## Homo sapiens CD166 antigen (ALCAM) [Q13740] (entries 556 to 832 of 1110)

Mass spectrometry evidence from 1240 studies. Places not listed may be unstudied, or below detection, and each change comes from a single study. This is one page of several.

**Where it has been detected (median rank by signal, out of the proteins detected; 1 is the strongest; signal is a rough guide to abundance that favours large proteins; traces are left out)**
* colorectal tumor | #2700 of 6100 (3 studies, 1700 to 3600)
* neutrophils | #1700 of 2500 (1 study)
* RT-112 cells | #1800 of 2600 (1 study)
* cytotrophoblast progenitor cells | #1900 of 2900 (1 study)
* adrenal gland | #2900 of 6900 (2 studies, 2600 to 3200)
* D283 Med cells | #3400 of 9600 (1 study)
* melanoma cells | #3000 of 7400 (1 study)
* kidney cortex | #2800 of 6200 (1 study)
* trophectoderm stem cells | #2000 of 3000 (1 study)
* hepatic progenitor cells | #2100 of 3400 (1 study)
* KBM-7 cells | #3100 of 7500 (1 study)
* intestinal epithelial cell monolayers | #2700 of 5500 (1 study)
* iPSC-derived retinal pigment epithelium | #3100 of 7600 (1 study)
* liver sinusoidal endothelial cells | #3000 of 6800 (1 study)
* glioblastoma tumor | #2000 of 3100 (1 study)
* Caco-2 cells (Homo sapiens with Severe acute respiratory syndrome coronavirus 2) | #2900 of 6300 (2 studies, 2700 to 3100)
* iPSC-derived neuronal cells | #3200 of 7600 (1 study)
* SW48 cells | #2100 of 3400 (1 study)
* SW620 cells | #3000 of 6700 (2 studies, 2800 to 3200)
* cardiac microtissue | #2100 of 3300 (1 study)
* CaOV3 cells | #2600 of 5000 (1 study)
* SUM159PT cells | #2900 of 6000 (4 studies, 2100 to 3400)
* tumor pericytes | #2800 of 5600 (1 study)
* Expi293F cells | #2200 of 3400 (1 study)
* neural stem cells | #3400 of 8400 (2 studies, 3300 to 3600)
* colorectal adenoma | #2700 of 5200 (2 studies, 2500 to 2900)
* skin organoid epidermis | #3200 of 7100 (1 study)
* ovarian tumor | #3200 of 7300 (3 studies, 910 to 3300)
* THP-1 cells (Homo sapiens with Semliki Forest virus) | #2700 of 4900 (1 study)
* skin | #2300 of 3600 (6 studies, 1300 to 2700)
* MNT-1 cells | #2900 of 5800 (2 studies, 1900 to 3800)
* jejunal enterocytes | #3000 of 6200 (1 study)
* pancreatic tumor epithelium | #2200 of 3200 (1 study)
* colon goblet cells | #3200 of 6800 (1 study)
* left ventricle | #2800 of 5300 (2 studies, 1500 to 4100)
* T-ALL cells | #3400 of 7500 (1 study)
* synovial membrane | #3300 of 7000 (1 study)
* transplanted colon organoids | #2700 of 4700 (1 study)
* Capan-2 cells | #2800 of 4900 (1 study)
* myocardium | #3100 of 6000 (1 study)
* SIG-M5 cells | #3000 of 5800 (1 study)
* MV4-11 cells | #2800 of 5200 (4 studies, 1200 to 4100)
* hepatocyte-like cells | #2300 of 3300 (1 study)
* PANC-1 cells | #3400 of 7200 (2 studies, 3100 to 3700)
* limbal epithelial stem cells | #2600 of 4100 (1 study)
* mammary xenograft tumor (Homo sapiens with Mus musculus) | #3700 of 8100 (1 study)
* cervical squamous cell carcinoma cells | #3200 of 6300 (1 study)
* peripheral blood mononuclear cells | #3200 of 6300 (3 studies, 3200 to 4000)
* MM.1S cells | #3300 of 6400 (4 studies, 2300 to 4200)
* U937 cells | #3100 of 5800 (2 studies, 2800 to 3500)
* exocrine pancreas parenchyma | #3200 of 5900 (1 study)
* OCI-AML3 cells | #3200 of 6000 (1 study)
* JJN-3 cells | #3800 of 8400 (1 study)
* ML-2 cells | #3200 of 5800 (1 study)
* HT-29 cells | #4000 of 9100 (3 studies, 3200 to 5400)
* VCaP cells | #3600 of 7100 (1 study)
* right atrial appendage | #2700 of 3900 (1 study)
* bone marrow plasma cells | #2700 of 3900 (1 study)
* Huh1 cells | #3300 of 5900 (2 studies, 2200 to 4400)
* skull bone marrow | #2800 of 4300 (1 study)
* oral squamous cell carcinoma | #2900 of 4600 (1 study)
* intestinal organoid monolayers (Homo sapiens with microbial community) | #3500 of 6300 (1 study)
* left atrium | #3200 of 5300 (1 study)
* colon mucosa | #2900 of 4600 (2 studies, 2600 to 3300)
* head and neck squamous cell carcinoma tumor | #4200 of 9200 (1 study)
* kidney tubules | #3100 of 5000 (1 study)
* CD34+ hematopoietic stem/progenitor cells | #3700 of 7000 (1 study)
* 143B cells | #3000 of 4500 (1 study)
* Flp-In 293 cells | #4000 of 7700 (1 study)
* iPSC-derived midbrain progenitor cells | #3700 of 6700 (1 study)
* AML cells | #3500 of 5800 (4 studies, 2700 to 4600)
* RKO cells | #3600 of 5900 (7 studies, 1900 to 4500)
* leukemic stem/progenitor cells | #4100 of 7800 (1 study)
* peripheral blood leukemia cells | #3500 of 5600 (3 studies, 2900 to 3500)
* Jurkat cells | #4000 of 7500 (8 studies, middle half 3500 to 4500)
* HAP1 cells | #4000 of 7000 (6 studies, 2100 to 5200)
* CD4+ T cells | #4200 of 7700 (2 studies, 3800 to 4500)
* tumor | #3800 of 6200 (1 study)
* peripheral blood AML blasts | #3700 of 5500 (1 study)
* cultured cancer cells | #4600 of 8300 (1 study)
* mobilized peripheral blood CD34+ cells | #4900 of 8300 (1 study)
* NCI-H1568 cells | #4900 of 7200 (1 study)
* NCI-H929 cells | #5600 of 8500 (1 study)
* LP-1 cells | #5600 of 8100 (1 study)
* lymphoma cell lines | #6000 of 9100 (1 study)
* Merkel cell carcinoma xenograft tumor (Homo sapiens with Mus musculus) | #7200 of 11000 (1 study)

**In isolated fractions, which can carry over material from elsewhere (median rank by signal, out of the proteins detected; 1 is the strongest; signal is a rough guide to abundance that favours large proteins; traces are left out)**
* SH-SY5Y cells, cell surface | #1 of 2300 (1 study)
* pancreatic stellate cells, cell surface | #2 of 1800 (1 study)
* HFFF-TERT fibroblasts, cell surface | #4 of 1900 (2 studies, 2 to 6)
* HaCaT cells, cell surface | #4 of 1100 (1 study)
* OVCAR-8 cells, cell surface | #11 of 1300 (1 study)
* N/TERT keratinocytes, cell surface | #20 of 2800 (1 study)
* T128 cells, cell surface | #20 of 2800 (1 study)
* THP-1 cells, cell surface | #10 of 540 (1 study)
* pancreatic cancer cell lines, cell surface | #28 of 3600 (1 study)
* SEM cells, cell surface | #24 of 2400 (1 study)
* kidney organoids, cell surface | #12 of 350 (1 study)
* BJAB cells, cell surface | #21 of 940 (1 study)
* MDA-MB-231 cells, cell surface | #13 of 310 (2 studies, 11 to 15)
* A549 cells, early endosomes (Homo sapiens with Influenza A virus) | #73 of 7400 (1 study)
* HepG2 cells, mitochondria | #35 of 1700 (1 study)
* plasma cells, cell surface | #55 of 3500 (1 study)
* glioblastoma cells, mitochondria-associated membranes | #81 of 7500 (1 study)
* HF-TERT fibroblasts, cell surface (Homo sapiens with human cytomegalovirus) | #44 of 1700 (1 study)
* iPSC-derived astrocytes, extracellular vesicles (Homo sapiens with JC polyomavirus) | #68 of 3600 (1 study)
* RPE1 cells, DNA-protein cross-links | #55 of 2200 (1 study)
* SH-SY5Y cells, mitochondria | #67 of 3000 (1 study)
* PNT2 cells, membranes | #68 of 3000 (1 study)
* iPSC-derived astrocytes, extracellular vesicles | #75 of 3600 (1 study)
* H1975 cells, culture medium | #32 of 640 (1 study)
* TOM-1 cells, cell surface | #61 of 2300 (1 study)
* NCI-H2081 cells, culture medium | #53 of 1400 (1 study)
* RPE-1 cells, culture medium | #30 of 410 (1 study)
* HBEC3-KT cells, culture medium | #32 of 460 (1 study)
* MHCC97L cells, culture medium | #53 of 1100 (1 study)
* fibroblasts, organelles (Homo sapiens with Murine respirovirus) | #140 of 6700 (1 study)
* BEL-1 cells, cell surface | #83 of 2300 (1 study)
* HCC4011 cells, culture medium | #51 of 850 (1 study)
* fibroblasts, organelles | #140 of 6700 (1 study)
* HCT116 cells, membranes | #110 of 3800 (1 study)
* A549 cells, late endosomes (Homo sapiens with Influenza A virus) | #160 of 7200 (1 study)
* EBV B lymphoblastoid cells, cell surface | #99 of 2700 (1 study)
* B-ALL cell lines, cell surface | #53 of 750 (1 study)
* ARPE-19 cells, early endosomes | #100 of 2600 (1 study)
* HNSCC cell lines, culture medium | #120 of 3000 (1 study)
* colorectal cancer cell lines, culture medium | #140 of 4100 (1 study)
* BxPC-3 cells, culture medium | #110 of 2600 (1 study)
* SUP-B15 cells, cell surface | #110 of 2300 (1 study)
* monocytes, cell surface | #50 of 500 (1 study)
* HaCaT cells, culture medium | #76 of 1100 (3 studies, 52 to 110)
* MDA-MB-231 cells, culture medium | #120 of 2700 (3 studies, 93 to 170)
* WI-26 fibroblasts, culture medium | #110 of 2000 (1 study)
* H3255 cells, culture medium | #70 of 840 (1 study)
* BV-173 cells, cell surface | #130 of 2500 (1 study)
* endometrial stromal cells, culture medium | #65 of 620 (1 study)
* nasal epithelial cells, mucus | #170 of 4000 (1 study)
* PANC-1 cells, cell surface | #100 of 1400 (1 study)
* SHEP21N cells, membranes | #150 of 3200 (1 study)
* HBEC34-KT cells, culture medium | #100 of 1400 (1 study)
* U2OS cells, mitochondrial membranes | #170 of 3600 (1 study)
* HUVEC, extracellular matrix deposit | #120 of 1700 (1 study)
* MRC-5 cells, membranes | #150 of 2800 (1 study)
* hippocampus, RIPA buffer extract | #190 of 4200 (1 study)
* fibroblasts, culture medium | #96 of 970 (2 studies, 47 to 140)
* 1411H cells, culture medium | #98 of 990 (1 study)
* HPDE cells, culture medium | #140 of 2000 (1 study)
* A549 cells, culture medium | #170 of 2900 (2 studies, 160 to 170)
* HCC4006 cells, culture medium | #92 of 850 (1 study)
* REH cells, cell surface | #150 of 2300 (1 study)
* cancer-associated fibroblasts, culture medium | #210 of 4100 (1 study)
* THP-1 macrophages, culture medium | #110 of 1200 (1 study)
* MDA-MB-468 cells, culture medium | #160 of 2400 (1 study)
* Ewing sarcoma xenograft tumors, plasma membrane (Homo sapiens with Mus musculus) | #140 of 1800 (1 study)
* breast cancer cell lines, culture medium | #130 of 1500 (1 study)
* bronchial epithelial cells, mucus | #220 of 4000 (1 study)
* KM12L4a cells, culture medium | #180 of 2700 (1 study)
* RS4;11 cells, cell surface | #180 of 2600 (1 study)
* fibroblasts, mitochondria | #170 of 2300 (1 study)
* SUIT-2 cells, culture medium | #160 of 1900 (1 study)
* PC-3 cells, membranes | #250 of 4600 (1 study)
* B cells, cell surface | #72 of 380 (1 study)
* MM.1S cells, cell surface | #200 of 2900 (1 study)
* HUVEC, culture medium | #210 of 3100 (1 study)
* N/TERT keratinocytes, culture medium | #100 of 740 (1 study)
* MCF7 cells, membrane and organelle fraction | #160 of 1800 (1 study)
* myoblasts, membranes | #210 of 3000 (1 study)
* HCT116 cells, culture medium | #190 of 2400 (2 studies)
* pancreatic ductal adenocarcinoma cells, secretome | #220 of 3100 (1 study)
* trophectoderm stem cells, cell surface | #120 of 1000 (1 study)
* trophectoderm stem cells, extracellular vesicles | #190 of 2300 (1 study)
* hippocampus, lysis buffer extract | #260 of 4300 (1 study)
* PANC-1 cells, culture medium | #170 of 1600 (3 studies, 140 to 550)
* RKO cells, culture medium | #200 of 2200 (1 study)
* B cells, cell surface (Homo sapiens with Human gammaherpesvirus 4) | #86 of 410 (1 study)
* hTERT-RPE1 cells, culture medium | #99 of 540 (1 study)
* lung cancer cell lines, culture medium | #270 of 4100 (1 study)
* Expi293F cells, extracellular vesicles | #230 of 2900 (1 study)
* carotid atherosclerotic plaque, extracellular vesicles | #140 of 980 (2 studies, 120 to 150)
* glioblastoma cells, culture medium | #210 of 2400 (1 study)
* KOPN-8 cells, cell surface | #210 of 2100 (1 study)
* HEK293 cells, culture medium | #160 of 1300 (1 study)
* CD14+ monocytes, cell surface | #100 of 500 (1 study)
* dental pulp stem cells, culture medium | #220 of 2300 (1 study)
* fibroblasts, nucleus (Homo sapiens with Murine respirovirus) | #380 of 6600 (1 study)
* bone marrow mesenchymal stromal cells, culture medium | #210 of 1900 (1 study)
* YTS-1 cells, extracellular vesicles | #99 of 410 (1 study)
* pancreatic cancer cell lines, culture medium | #270 of 2900 (2 studies, 130 to 400)
* fibroblasts, nucleus | #410 of 6600 (1 study)
* ARH-77 cells, cell surface | #260 of 2500 (1 study)
* IMR-90 cells, soluble fraction | #470 of 7100 (1 study)
* mesenchymal stromal cells, extracellular vesicles | #270 of 2200 (1 study)
* stem cells from human exfoliated deciduous teeth, culture medium | #270 of 2100 (1 study)
* cardiac progenitor cells, extracellular vesicles | #190 of 1100 (1 study)
* NBL-S cells, plasma membrane | #420 of 4800 (1 study)
* AsPC-1 cells, culture medium | #220 of 1300 (1 study)
* ARPE-19 cells, late endosomes | #300 of 2400 (1 study)
* neuroblastoma xenograft, plasma membrane | #400 of 4300 (1 study)
* vascular smooth muscle cells, extracellular vesicles | #400 of 3900 (1 study)
* blood serum, depleted of abundant proteins | #210 of 1100 (1 study)
* HS-5 cells, culture medium | #280 of 1900 (1 study)
* A431 cells, culture medium | #220 of 1100 (1 study)
* MDA-MB-231 cells, membranes | #420 of 4300 (1 study)
* white matter, extracellular vesicles | #390 of 3500 (1 study)
* cerebrospinal fluid, depleted of abundant proteins | #180 of 750 (3 studies, 110 to 190)
* ARPE-19 cells, extracellular vesicles | #270 of 1700 (1 study)
* bronchoalveolar lavage fluid, depleted of abundant proteins | #230 of 1200 (2 studies, 86 to 370)
* HCC4018 cells, culture medium | #260 of 1500 (1 study)
* 786-O cells, extracellular vesicles | #180 of 690 (1 study)
* NB-EBC1 cells, plasma membrane | #490 of 5000 (1 study)
* blood plasma, depleted of abundant proteins | #240 of 1200 (8 studies, middle half 160 to 350)
* bone marrow mesenchymal stem cells, culture medium | #210 of 870 (1 study)
* keratinocytes, culture medium | #280 of 1600 (1 study)
* spinal cord, synaptoneurosomes | #520 of 5500 (1 study)
* MDA-MB-231 cells, extracellular vesicles | #300 of 1800 (5 studies, 130 to 470)
* HCT116 cells, extracellular vesicles | #300 of 1800 (1 study)
* U2OS cells, mitochondria-enriched membranes | #450 of 3900 (1 study)
* NCI-H358 tumoroids, extracellular matrix extract | #370 of 2500 (1 study)
* colorectal cancer organoids, culture medium | #460 of 3700 (1 study)
* MRC-5 cells, extracellular vesicles | #220 of 830 (1 study)
* brain microvascular endothelial cells, culture medium | #310 of 1700 (1 study)
* appendix, lysosome-enriched fraction | #350 of 2100 (1 study)
* virions (Human betaherpesvirus 5 with Homo sapiens) | #410 of 2800 (1 study)
* SH-SY5Y cells, plasma membrane | #530 of 4600 (1 study)
* LoVo cells, culture medium | #370 of 2100 (1 study)
* LAPC-4 cells, extracellular vesicles | #610 of 5600 (1 study)
* iPSC-derived astrocytes, culture medium | #470 of 3100 (1 study)
* cerebrospinal fluid, extracellular vesicles | #250 of 880 (2 studies, 130 to 370)
* brain white matter, myelin | #570 of 4600 (1 study)
* LN-308 cells, culture medium | #280 of 1100 (1 study)
* HIPEC cells, extracellular vesicles | #410 of 2200 (1 study)
* engineered vascular tissue, soluble extract | #780 of 8100 (1 study)
* virions (Zaire ebolavirus with Homo sapiens) | #500 of 3300 (1 study)
* angular gyrus, Sarkosyl-soluble fraction | #560 of 4000 (1 study)
* MCF10A cells, extracellular vesicles | #290 of 1000 (3 studies, 130 to 480)
* SW1573 cells, culture medium | #280 of 970 (1 study)
* HT-29 cells, culture medium | #420 of 2200 (1 study)
* HEK293T cells, extracellular vesicles | #440 of 2300 (4 studies, 340 to 530)
* HEK293 cells, mitochondria | #540 of 3400 (5 studies, 350 to 1200)
* 3D bone model, culture medium | #440 of 2300 (1 study)
* U2OS cells, mitochondria | #440 of 2100 (1 study)
* endothelial cells, extracellular vesicles | #330 of 1100 (1 study)
* ASC52telo cells, extracellular vesicles | #610 of 3700 (1 study)
* lung adenocarcinoma cell lines, membranes | #500 of 2200 (1 study)
* H2228 cells, culture medium | #390 of 1300 (1 study)
* aorta, whole extract | #500 of 2000 (1 study)
* Huh7 cells, cytoplasm | #860 of 5700 (1 study)
* pancreatic stellate cells, culture medium | #520 of 2100 (1 study)
* cerebral cortex, synaptoneurosomes | #850 of 5400 (1 study)
* HIPEC cells, extracellular vesicles (Homo sapiens with Human betaherpesvirus 5) | #560 of 2300 (1 study)
* THP-1 cells, culture medium | #540 of 2000 (1 study)
* C91/PL cells, virions (Homo sapiens with Human T-lymphotropic virus 1) | #560 of 2100 (1 study)
* HCT116 cells, mitochondria | #640 of 2700 (1 study)
* primary NK cells, extracellular vesicles | #520 of 1700 (1 study)
* Kelly cells, plasma membrane | #730 of 3400 (1 study)
* RPMI 8226 cells, cell surface | #620 of 2400 (1 study)
* myotubes, culture medium | #640 of 2500 (1 study)
* IMR-90 cells, insoluble fraction | #1100 of 7300 (1 study)
* AMO-1 cells, cell surface | #620 of 2200 (1 study)
* MDA-MB-231 cells, sheddome supernatant | #620 of 2100 (1 study)
* fibroblasts, mitochondria-enriched membranes | #760 of 3100 (1 study)
* SK-N-BE(2)-C cells, plasma membrane | #1000 of 4900 (1 study)
* BEAS-2B cells, cytoplasm | #920 of 3800 (1 study)
* HCT116 cells, nucleus | #1200 of 4700 (1 study)
* LS1034 cells, culture medium | #1300 of 5700 (1 study)
* NGP cells, plasma membrane | #1400 of 5500 (1 study)
* angular gyrus, sarkosyl-insoluble fraction | #1800 of 7500 (1 study)

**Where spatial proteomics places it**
* plasma membrane | U2OS cells, Flp-In 293 cells, MRC-5 cells, fibroblasts, HFFF2 cells, HCC827 cells, NCI-H322 cells, U251 cells, HEK293 cells, SGBS preadipocytes, THP-1 cells, iNeurons, CFBE41o- cells

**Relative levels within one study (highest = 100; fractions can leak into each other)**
* biliary tract cancer cell lines 100, autonomic ganglia cancer cell lines 43, central nervous system cancer cell lines 36, thyroid cancer cells 36, down to soft tissue cancer cell lines 5
* ABC-1 cells 100, PC-3 cells 68, RERF-LC-KJ cells 5
* hCMEC/D3 cells plasma membrane 100, hCMEC/D3 cells crude membranes 50, HBMEC/ciB cells plasma membrane 32, HBMEC/ciB cells crude membranes 17
* BT-549 cells 100, HCC70 cells 45, HCC1187 cells 44, HCC1954 cells 36, down to HCC1569 cells 18
* HCC1419 cells 100, HCC1143 cells 64, MDA-MB-157 cells 54, CAL-51 cells 52, down to HCC38 cells 23
* BT-549 cells 100, SUM185PE cells 73, MDA-MB-231 cells 66, MDA-MB-453 cells 46, down to HCC1599 cells 21
* cortical neurons 100, neural progenitor cells 12, induced pluripotent stem cells 10
* foreskin fibroblasts 100, embryoid bodies 28, induced pluripotent stem cells 19
* foreskin fibroblasts 100, embryoid bodies 40, embryonic stem cells 26
* foreskin fibroblasts 100, embryoid bodies 31, embryonic stem cells 28